# V5HBP7 (Putative conserved secreted protein) in Ixodes ricinus

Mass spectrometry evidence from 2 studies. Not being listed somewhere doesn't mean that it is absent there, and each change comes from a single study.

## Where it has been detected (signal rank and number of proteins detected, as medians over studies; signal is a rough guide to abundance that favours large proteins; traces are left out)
midgut; no. 280 of 800 (1 study)

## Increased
1 day of feeding vs unfed — midgut of adult female Ixodes ricinus ticks — quantified only in 1 day fed (n=3)
3 days of feeding vs unfed — midgut of adult female Ixodes ricinus ticks — quantified only in 3 days fed (n=3)
5 days of feeding vs unfed — midgut of adult female Ixodes ricinus ticks — quantified only in 5 days fed (n=3)
6 days after detachment vs unfed — midgut of adult female Ixodes ricinus ticks — quantified only in 6 days after detach (n=3)